Protein content of golden hamster BHK-21 cells cultured at 37 °C (1 to 331 of 6954)

BHK-21 is a fibroblast-like cell line derived from the kidneys of baby Syrian (golden) hamsters, a species that can hibernate. These cells were grown under standard conditions at 37 °C. They serve as the warm reference in a study of how mammalian cells respond to, and die from, prolonged cold.

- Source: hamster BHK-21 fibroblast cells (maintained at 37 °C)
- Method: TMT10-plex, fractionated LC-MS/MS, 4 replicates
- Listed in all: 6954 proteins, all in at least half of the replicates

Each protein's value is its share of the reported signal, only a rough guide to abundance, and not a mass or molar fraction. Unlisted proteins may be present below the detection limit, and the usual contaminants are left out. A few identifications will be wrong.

| gene | description | share (%) |
| --- | --- | --- |
| Vim | Vimentin | 2.4 |
| LOC101825928 | Histone H4 | 1.1 |
| Anxa2 | Annexin | 0.81 |
| Hsp90b1 | Endoplasmin | 0.69 |
| Pkm | Pyruvate kinase | 0.54 |
| Hspa5 | 78 kDa glucose-regulated protein | 0.46 |
| atp5a1 | ATP synthase subunit alpha | 0.44 |
| Hspa8 | Heat shock cognate 71 kDa protein | 0.44 |
| Dync1h1 | Cytoplasmic dynein 1 heavy chain 1 | 0.42 |
| LOC101838124 | Calreticulin | 0.41 |
| Hmgb1 | High mobility group protein B1 | 0.36 |
| Serpinh1 | Serpin H1 | 0.36 |
| Ncl | Nucleolin | 0.31 |
| Npm1 | Nucleophosmin | 0.31 |
| Lmna | Lamin | 0.31 |
| LOC101842052 | Filamin-A | 0.31 |
| Actb | Actin cytoplasmic 1 | 0.3 |
| Eef2 | Elongation factor 2 | 0.28 |
| Pdia6 | Protein disulfide-isomerase A6 | 0.26 |
| Hspa9 | Stress-70 protein mitochondrial | 0.26 |
| Ppib | Peptidyl-prolyl cis-trans isomerase | 0.26 |
| Hsp90ab1 | Heat shock protein HSP 90-beta | 0.26 |
| Myh9 | Myosin-9 | 0.26 |
| Cltc | Clathrin heavy chain | 0.25 |
| Des | Desmin | 0.25 |
| Rps9 | Small ribosomal subunit protein uS4 | 0.24 |
| P4hb | Protein disulfide-isomerase | 0.24 |
| Got2 | Aspartate aminotransferase | 0.24 |
| Eef1a1 | Elongation factor 1-alpha | 0.23 |
| Rps3 | Small ribosomal subunit protein uS3 | 0.22 |
| Lrpprc | Leucine-rich PPR motif-containing protein mitochondrial | 0.22 |
| Vcl | Vinculin | 0.22 |
| Pdia3 | Protein disulfide-isomerase | 0.22 |
| Hnrnpk | Heterogeneous nuclear ribonucleoprotein K | 0.21 |
| Ckap4 | Cytoskeleton-associated protein 4 | 0.21 |
| Mdh2 | Malate dehydrogenase | 0.2 |
| Hnrnpu | Heterogeneous nuclear ribonucleoprotein U | 0.19 |
| S100a11 | Protein S100 | 0.19 |
| Rpn1 | Dolichyl-diphosphooligosaccharide--protein glycosyltransferase subunit 1 | 0.19 |
| Eprs | Bifunctional glutamate/proline--tRNA ligase | 0.19 |
| Cct2 | T-complex protein 1 subunit beta | 0.19 |
| Myof | Myoferlin isoform X4 | 0.19 |
| Lgals1 | Galectin | 0.18 |
| Tln1 | Talin-1 | 0.18 |
| Vcp | Transitional endoplasmic reticulum ATPase | 0.18 |
| Anxa5 | Annexin | 0.18 |
| Aars | Alanine--tRNA ligase | 0.17 |
| Fasn | Fatty acid synthase | 0.17 |
| Lrp1 | Prolow-density lipoprotein receptor-related protein 1 | 0.17 |
| Shmt2 | Serine hydroxymethyltransferase | 0.17 |
| Stip1 | Stress-induced-phosphoprotein 1 | 0.17 |
| LOC101831920 | T-complex protein 1 subunit zeta | 0.16 |
| Hk1 | Hexokinase-1 | 0.16 |
| Ktn1 | Kinectin | 0.16 |
| Hdlbp | Vigilin | 0.16 |
| Eif3a | Eukaryotic translation initiation factor 3 subunit A | 0.16 |
| Trmt6 | tRNA (adenine(58)-N(1))-methyltransferase non-catalytic subunit TRM6 | 0.16 |
| Glud1 | Glutamate dehydrogenase 1 mitochondrial | 0.16 |
| Numa1 | Nuclear mitotic apparatus protein 1 isoform X1 | 0.15 |
| Eno1 | phosphopyruvate hydratase | 0.15 |
| Phb2 | Prohibitin | 0.15 |
| Ddx5 | Probable ATP-dependent RNA helicase DDX5 | 0.15 |
| LOC110342775 | Small ribosomal subunit protein eS1 | 0.14 |
| Aldh2 | Aldehyde dehydrogenase mitochondrial | 0.14 |
| LOC101826176 | E3 SUMO-protein ligase RanBP2 | 0.14 |
| Snrnp200 | U5 small nuclear ribonucleoprotein 200 kDa helicase | 0.14 |
| Cct8 | T-complex protein 1 subunit theta | 0.14 |
| Pdia4 | Protein disulfide-isomerase A4 | 0.13 |
| LOC101835445 | 40S ribosomal protein S7 | 0.13 |
| Eno3 | Beta-enolase | 0.13 |
| Slc25a3 | Solute carrier family 25 member 3 | 0.13 |
| Prdx2 | Peroxiredoxin-2 | 0.13 |
| Tpr | Nucleoprotein TPR | 0.13 |
| Macf1 | Microtubule-actin cross-linking factor 1 isoform X2 | 0.13 |
| Hspd1 | 60 kDa heat shock protein mitochondrial | 0.13 |
| Prpf8 | Pre-mRNA-processing-splicing factor 8 | 0.12 |
| LOC101840342 | Cullin-associated NEDD8-dissociated protein 1 | 0.12 |
| Actn4 | Alpha-actinin-4 | 0.12 |
| Tufm | Elongation factor Tu | 0.12 |
| Atp1a1 | Sodium/potassium-transporting ATPase subunit alpha | 0.12 |
| Uba1 | Ubiquitin-like modifier-activating enzyme 1 | 0.12 |
| Hyou1 | Hypoxia up-regulated protein 1 | 0.12 |
| Iqgap1 | Ras GTPase-activating-like protein IQGAP1 | 0.12 |
| Ahcy | Adenosylhomocysteinase | 0.12 |
| Flnb | Filamin-B isoform X2 | 0.12 |
| Dhx9 | RNA helicase | 0.12 |
| Map1b | Microtubule-associated protein 1B | 0.12 |
| Fn1 | Fibronectin | 0.11 |
| Hspa4 | Heat shock 70 kDa protein 4 | 0.11 |
| Cct4 | T-complex protein 1 subunit delta | 0.11 |
| Pa2g4 | Proliferation-associated protein 2G4 | 0.11 |
| Snd1 | Staphylococcal nuclease domain-containing protein | 0.11 |
| Kif5b | Kinesin-like protein | 0.11 |
| Msn | Moesin | 0.11 |
| Esyt1 | Extended synaptotagmin-1 | 0.11 |
| Trim28 | Transcription intermediary factor 1-beta | 0.11 |
| LOC106021590 | Nucleoside diphosphate kinase | 0.11 |
| LOC101830217 | Histone H2B | 0.11 |
| Eef1g | Elongation factor 1-gamma | 0.11 |
| Cct5 | T-complex protein 1 subunit epsilon | 0.11 |
| Sf3b1 | Splicing factor 3B subunit 1 | 0.11 |
| Cs | Citrate synthase | 0.1 |
| Cct3 | T-complex protein 1 subunit gamma | 0.1 |
| Aco2 | Aconitate hydratase mitochondrial | 0.1 |
| Hnrnpc | Heterogeneous nuclear ribonucleoproteins C1/C2 isoform X4 | 0.1 |
| Pitrm1 | Presequence protease mitochondrial | 0.1 |
| Anxa1 | Annexin | 0.1 |
| Tfrc | Transferrin receptor protein 1 | 0.1 |
| Nnt | proton-translocating NAD(P)(+) transhydrogenase | 0.1 |
| Cct7 | T-complex protein 1 subunit eta | 0.1 |
| Gpi | Glucose-6-phosphate isomerase | 0.1 |
| Rps6 | 40S ribosomal protein S6 | 0.1 |
| Matr3 | Matrin-3 isoform X1 | 0.1 |
| Prdx1 | Peroxiredoxin-1 | 0.1 |
| Gcn1 | EIF-2-alpha kinase activator GCN1 | 0.1 |
| Gsn | Gelsolin | 0.099 |
| Mthfd1l | formate--tetrahydrofolate ligase | 0.099 |
| Rpl23a | Large ribosomal subunit protein uL23 | 0.099 |
| Ganab | Neutral alpha-glucosidase AB isoform X2 | 0.098 |
| Rpl3 | Large ribosomal subunit protein uL3 | 0.098 |
| Npepps | Aminopeptidase | 0.097 |
| Copa | Coatomer subunit alpha | 0.097 |
| Rcn1 | Reticulocalbin-1 | 0.097 |
| Pls3 | Plastin-3 | 0.096 |
| Rps19 | 40S ribosomal protein S19 | 0.096 |
| Cav1 | Caveolin | 0.095 |
| Ddx21 | RNA helicase | 0.095 |
| Ubr4 | E3 ubiquitin-protein ligase UBR4 isoform X7 | 0.095 |
| P4ha1 | Prolyl 4-hydroxylase subunit alpha-1 | 0.095 |
| Slc25a24 | Calcium-binding mitochondrial carrier protein SCaMC-1 | 0.095 |
| Hsp90aa1 | heat shock protein HSP 90-alpha | 0.095 |
| Thbs1 | Thrombospondin-1 isoform X2 | 0.094 |
| Igf2r | Cation-independent mannose-6-phosphate receptor | 0.093 |
| LOC101835890 | Nodal modulator 1 | 0.093 |
| Lonp1 | Lon protease homolog mitochondrial | 0.093 |
| Pgam1 | Phosphoglycerate mutase | 0.093 |
| Psmd2 | 26S proteasome non-ATPase regulatory subunit 2 | 0.093 |
| Atp5f1 | ATP synthase subunit b | 0.093 |
| LOC101839102 | Ras-related protein Rab-7a | 0.091 |
| Ywhae | 14-3-3 protein epsilon | 0.089 |
| Lmnb1 | Lamin-B1 | 0.089 |
| Eif2s1 | Eukaryotic translation initiation factor 2 subunit 1 | 0.089 |
| Rrbp1 | Ribosome-binding protein 1 | 0.089 |
| Dpysl3 | Dihydropyrimidinase-related protein 3 | 0.088 |
| Serbp1 | Plasminogen activator inhibitor 1 RNA-binding protein | 0.087 |
| Rps15a | Small ribosomal subunit protein uS8 | 0.087 |
| Top1 | DNA topoisomerase I | 0.087 |
| Pdcd6ip | Programmed cell death 6-interacting protein isoform X2 | 0.086 |
| Psmd1 | 26S proteasome non-ATPase regulatory subunit 1 | 0.086 |
| Smc2 | Structural maintenance of chromosomes protein | 0.086 |
| Rpn2 | Dolichyl-diphosphooligosaccharide--protein glycosyltransferase subunit 2 | 0.086 |
| Rpl26 | Large ribosomal subunit protein uL24 | 0.086 |
| Smc1a | Structural maintenance of chromosomes protein | 0.085 |
| Myh10 | Myosin-10 | 0.085 |
| LOC101830140 | 40S ribosomal protein S21 | 0.085 |
| Hnrnpa1 | Heterogeneous nuclear ribonucleoprotein A1 isoform X2 | 0.085 |
| S100a6 | Protein S100 | 0.085 |
| Rars | Arginine--tRNA ligase cytoplasmic | 0.085 |
| Gdi2 | Rab GDP dissociation inhibitor | 0.084 |
| Ppp1r12a | Protein phosphatase 1 regulatory subunit | 0.083 |
| Smchd1 | Structural maintenance of chromosomes flexible hinge domain-containing protein 1 | 0.083 |
| Iars | isoleucine--tRNA ligase | 0.083 |
| Acad9 | Acyl-CoA dehydrogenase family member 9 mitochondrial | 0.083 |
| Eif3b | Eukaryotic translation initiation factor 3 subunit B | 0.083 |
| LOC101838460 | Protein transport protein Sec31A | 0.082 |
| Sucla2 | Succinate--CoA ligase | 0.082 |
| Rps4x | 40S ribosomal protein S4 | 0.082 |
| Hadha | enoyl-CoA hydratase | 0.081 |
| Atp5h | ATP synthase subunit d mitochondrial | 0.081 |
| LOC101825642 | Myosin-3 | 0.08 |
| LOC110339770 | Titin-like | 0.079 |
| Arhgdia | Rho GDP-dissociation inhibitor 1 | 0.079 |
| Utrn | Utrophin isoform X2 | 0.079 |
| Cavin1 | Polymerase I and transcript release factor | 0.079 |
| Rpl13 | 60S ribosomal protein L13 | 0.079 |
| Gars | Glycine--tRNA ligase | 0.079 |
| Vars | Valine--tRNA ligase | 0.079 |
| Ogdh | 2-oxoglutarate dehydrogenase complex component E1 | 0.079 |
| Lars | leucine--tRNA ligase | 0.079 |
| Sdha | Succinate dehydrogenase [ubiquinone] flavoprotein subunit mitochondrial | 0.079 |
| Golgb1 | Golgin subfamily B member 1 isoform X4 | 0.079 |
| LOC101831620 | Tubulin alpha chain | 0.078 |
| Ssb | Lupus La protein | 0.078 |
| Mmp2 | 72 kDa type IV collagenase | 0.078 |
| Fkbp4 | peptidylprolyl isomerase | 0.078 |
| Acaca | Acetyl-CoA carboxylase 1 | 0.077 |
| Ccar2 | Cell cycle and apoptosis regulator protein 2 isoform X1 | 0.077 |
| Uggt1 | UDP-glucose:glycoprotein glucosyltransferase 1 | 0.077 |
| Dars | Aspartate--tRNA ligase cytoplasmic | 0.077 |
| Hnrnpa3 | Heterogeneous nuclear ribonucleoprotein A3 | 0.077 |
| Fkbp10 | peptidylprolyl isomerase | 0.077 |
| Tpt1 | Translationally-controlled tumor protein | 0.076 |
| Psmd3 | 26S proteasome non-ATPase regulatory subunit 3 | 0.076 |
| Lrrc59 | Leucine-rich repeat-containing protein 59 | 0.076 |
| Map1a | Microtubule-associated protein 1A isoform X1 | 0.076 |
| Dst | Dystonin | 0.075 |
| Aldoa | Fructose-bisphosphate aldolase | 0.075 |
| Yars | Tyrosine--tRNA ligase | 0.074 |
| Copb2 | Coatomer subunit beta' | 0.074 |
| Mthfd1 | C-1-tetrahydrofolate synthase cytoplasmic | 0.074 |
| Tkt | Transketolase | 0.074 |
| Psmd13 | 26S proteasome non-ATPase regulatory subunit 13 | 0.073 |
| Pgd | 6-phosphogluconate dehydrogenase decarboxylating | 0.073 |
| Mvp | Major vault protein | 0.073 |
| Tmpo | Thymopoietin | 0.073 |
| Idh2 | Isocitrate dehydrogenase | 0.073 |
| Mcm6 | DNA replication licensing factor MCM6 | 0.073 |
| Sfpq | Splicing factor proline- and glutamine-rich | 0.071 |
| Kpnb1 | Importin subunit beta-1 | 0.071 |
| Nono | Non-POU domain-containing octamer-binding protein | 0.071 |
| Lcp1 | Plastin-2 | 0.071 |
| Supt16h | FACT complex subunit | 0.07 |
| Rack1 | Small ribosomal subunit protein RACK1 | 0.07 |
| Copb1 | Coatomer subunit beta | 0.07 |
| Rpl6 | 60S ribosomal protein L6 | 0.07 |
| Rps16 | 40S ribosomal protein S16 | 0.07 |
| Txndc5 | protein disulfide-isomerase | 0.07 |
| Rps13 | Small ribosomal subunit protein uS15 | 0.069 |
| Eea1 | Early endosome antigen 1 | 0.069 |
| Eif4g1 | Eukaryotic translation initiation factor 4 gamma 1 | 0.069 |
| Rplp0 | 60S acidic ribosomal protein P0 | 0.068 |
| Ddb1 | DNA damage-binding protein 1 | 0.068 |
| Psmd11 | 26S proteasome non-ATPase regulatory subunit 11 | 0.068 |
| Smc3 | Structural maintenance of chromosomes protein | 0.067 |
| Fkbp9 | peptidylprolyl isomerase | 0.067 |
| LOC101843888 | NADPH--cytochrome P450 reductase | 0.067 |
| Ddx3x | RNA helicase | 0.067 |
| Rpl7 | Large ribosomal subunit protein uL30 | 0.067 |
| Parp1 | Poly [ADP-ribose] polymerase | 0.067 |
| Psmc5 | 26S proteasome regulatory subunit 8 | 0.067 |
| Top2b | DNA topoisomerase 2 | 0.067 |
| Tpm4 | Tropomyosin alpha-4 chain isoform X2 | 0.066 |
| Acsl3 | long-chain-fatty-acid--CoA ligase | 0.066 |
| Pdcd11 | Protein RRP5 homolog | 0.066 |
| LOC101839655 | Cytochrome c oxidase subunit 4 | 0.066 |
| Slc3a2 | 4F2 cell-surface antigen heavy chain isoform X1 | 0.066 |
| Ptgis | Prostacyclin synthase | 0.066 |
| LOC101843221 | Peptidyl-cysteine S-nitrosylase GAPDH | 0.066 |
| Ddx46 | RNA helicase | 0.066 |
| Rpl4 | Large ribosomal subunit protein uL4 | 0.066 |
| Nup205 | Nuclear pore complex protein Nup205 isoform X6 | 0.065 |
| Thop1 | Thimet oligopeptidase | 0.065 |
| Prkcsh | Glucosidase 2 subunit beta | 0.065 |
| LOC101843174 | Eukaryotic translation initiation factor 3 subunit C | 0.065 |
| Naa15 | N-alpha-acetyltransferase 15 NatA auxiliary subunit | 0.065 |
| Tomm70 | Mitochondrial import receptor subunit TOM70 | 0.065 |
| Ddx1 | ATP-dependent RNA helicase DDX1 | 0.065 |
| LOC101841064 | Large ribosomal subunit protein eL38 | 0.064 |
| Actr3 | Actin-related protein 3 | 0.064 |
| Syne1 | Nesprin-1 | 0.064 |
| Rpl12 | Large ribosomal subunit protein uL11 | 0.064 |
| Skiv2l2 | Superkiller viralicidic activity 2-like 2 | 0.064 |
| Gstp1 | Glutathione S-transferase | 0.064 |
| Cat | Catalase | 0.063 |
| Wdr1 | WD repeat-containing protein 1 | 0.063 |
| Gpd2 | Glycerol-3-phosphate dehydrogenase | 0.063 |
| Thrap3 | Thyroid hormone receptor-associated protein 3 | 0.062 |
| Nop56 | Nucleolar protein 56 | 0.062 |
| Aldh18a1 | Delta-1-pyrroline-5-carboxylate synthase | 0.062 |
| Usp9x | ubiquitinyl hydrolase 1 | 0.062 |
| Ndufs1 | NADH-ubiquinone oxidoreductase 75 kDa subunit mitochondrial | 0.061 |
| Pdha1 | Pyruvate dehydrogenase E1 component subunit alpha | 0.061 |
| Hp1bp3 | Heterochromatin protein 1-binding protein 3 | 0.061 |
| Srpra | Signal recognition particle receptor subunit alpha | 0.061 |
| Kars | Lysine--tRNA ligase | 0.06 |
| Srrt | Arsenite-resistance protein 2 | 0.06 |
| Eif4a1 | Eukaryotic initiation factor 4A-I | 0.06 |
| Lamb1 | Laminin subunit beta-1 | 0.06 |
| Lman1 | Protein ERGIC-53 | 0.06 |
| Etfa | Electron transfer flavoprotein subunit alpha | 0.06 |
| Suclg2 | Succinate--CoA ligase | 0.06 |
| Nop2 | Probable 28S rRNA (Cytosine(4447)-C(5))-methyltransferase | 0.06 |
| Sf3a1 | Splicing factor 3A subunit 1 isoform X2 | 0.059 |
| Ruvbl1 | RuvB-like helicase | 0.059 |
| Vat1 | Synaptic vesicle membrane protein VAT-1 homolog | 0.059 |
| Fh | Fumarate hydratase mitochondrial | 0.059 |
| Atp6v1a | H(+)-transporting two-sector ATPase | 0.059 |
| Tmed2 | Transmembrane emp24 domain-containing protein 2 | 0.059 |
| Bcap31 | B-cell receptor-associated protein | 0.059 |
| Ddx18 | ATP-dependent RNA helicase | 0.059 |
| Dctn1 | Dynactin subunit 1 | 0.059 |
| Rai14 | Ankycorbin isoform X1 | 0.059 |
| Larp1 | La-related protein 1 | 0.058 |
| Trap1 | Heat shock protein 75 kDa mitochondrial | 0.058 |
| S100a13 | protein S100-A13 | 0.058 |
| Gfm1 | Elongation factor G mitochondrial | 0.058 |
| S100a4 | Protein S100 | 0.057 |
| Sf3b3 | Splicing factor 3B subunit 3 | 0.057 |
| LOC101823529 | Large ribosomal subunit protein eL28 | 0.057 |
| Eif2s3 | protein-synthesizing GTPase | 0.057 |
| Hmgn2 | Non-histone chromosomal protein HMG-17 | 0.057 |
| Atp5o | ATP synthase subunit O mitochondrial | 0.057 |
| Cul1 | Cullin-1 | 0.057 |
| Hadhb | Trifunctional enzyme subunit beta mitochondrial | 0.057 |
| Mia3 | Melanoma inhibitory activity protein 3 | 0.056 |
| Ckap5 | Cytoskeleton-associated protein 5 | 0.056 |
| Sars | serine--tRNA ligase | 0.056 |
| Pabpc1 | Polyadenylate-binding protein | 0.056 |
| Acin1 | Apoptotic chromatin condensation inducer in the nucleus | 0.056 |
| Eftud2 | 116 kDa U5 small nuclear ribonucleoprotein component | 0.056 |
| Srp72 | Signal recognition particle subunit SRP72 | 0.056 |
| Moxd1 | DBH-like monooxygenase protein 1 | 0.056 |
| Eif4g2 | Eukaryotic translation initiation factor 4 gamma 2 | 0.056 |
| Cttn | Src substrate cortactin isoform X3 | 0.055 |
| Eif3l | Eukaryotic translation initiation factor 3 subunit L | 0.055 |
| Raly | RNA-binding protein Raly isoform X1 | 0.055 |
| Usp5 | Ubiquitin carboxyl-terminal hydrolase | 0.055 |
| Cars | Cysteine--tRNA ligase cytoplasmic | 0.055 |
| Psmd12 | 26S proteasome non-ATPase regulatory subunit 12 | 0.055 |
| Sept9 | Septin-9 isoform X5 | 0.055 |
| Psmc2 | 26S proteasome regulatory subunit 7 | 0.055 |
| Srrm2 | Serine/arginine repetitive matrix protein 2 isoform X1 | 0.055 |
| Rps11 | Small ribosomal subunit protein uS17 | 0.055 |
| Uba2 | SUMO-activating enzyme subunit 2 | 0.055 |
| LOC106023045 | phosphoenolpyruvate carboxykinase (GTP) | 0.055 |
| Nes | Nestin | 0.055 |
| LOC101844855 | S-(hydroxymethyl)glutathione dehydrogenase | 0.055 |
| Dhx15 | RNA helicase | 0.055 |
| Letm1 | Mitochondrial proton/calcium exchanger protein | 0.054 |
| Psmc3 | 26S protease regulatory subunit 6A | 0.054 |
| Gpt2 | alanine transaminase | 0.054 |
| Calm2 | Calmodulin-1 | 0.054 |
| Acadl | Long-chain specific acyl-CoA dehydrogenase mitochondrial | 0.054 |
| Bzw1 | Basic leucine zipper and W2 domain-containing protein 1 | 0.054 |
| Hdac1 | Histone deacetylase | 0.054 |
| Rad50 | DNA repair protein RAD50 | 0.054 |
| Hmgb2 | High mobility group protein B2 | 0.054 |
| Hspg2 | Basement membrane-specific heparan sulfate proteoglycan core protein | 0.054 |
| Sept2 | Septin | 0.054 |
| Nsf | Vesicle-fusing ATPase | 0.054 |
| Eif2a | Eukaryotic translation initiation factor 2A | 0.054 |

Vimentin, the intermediate filament typical of mesenchymal cells, leads the list. Endoplasmic reticulum chaperones and folding enzymes rank high, including endoplasmin, BiP (Hspa5), calreticulin, several protein disulfide-isomerases and the collagen chaperone Serpin H1. This fits an actively secreting, fibroblast-like cell.